**Isoleucyl-Alanine**

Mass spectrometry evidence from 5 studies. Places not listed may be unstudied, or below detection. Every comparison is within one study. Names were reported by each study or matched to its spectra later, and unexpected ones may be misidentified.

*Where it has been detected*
* feces (Homo sapiens)  2 studies
* cultured cells (Eggerthella lenta)  1 study
* cultured cells (Fusobacterium nucleatum)  1 study
* liver (Homo sapiens)  1 study
* cultured cells (Trypanosoma brucei brucei)  1 study

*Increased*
* age 2 months vs birth — feces of infants and young children — 7.4x (n=40)
* age 6 months vs birth — feces of infants and young children — 7.4x (n=40)
* age 24 months vs birth — feces of infants and young children — 5.9x (n=40)

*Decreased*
* 48 h vs 6 h of growth in BHI-R medium — anaerobic liquid cultures of Eggerthella lenta (cells and medium) — 2.1x (n=3)
* 48 h vs 6 h of growth in CHG-R medium — anaerobic liquid cultures of Eggerthella lenta (cells and medium) — 2.7x (n=3)
* 48 h vs 6 h of growth in Gifu-R medium — anaerobic liquid cultures of Eggerthella lenta (cells and medium) — 1.6x (n=3)
* 48 h vs 6 h of growth in Mega-R medium — anaerobic liquid cultures of Eggerthella lenta (cells and medium) — 2.4x (n=3)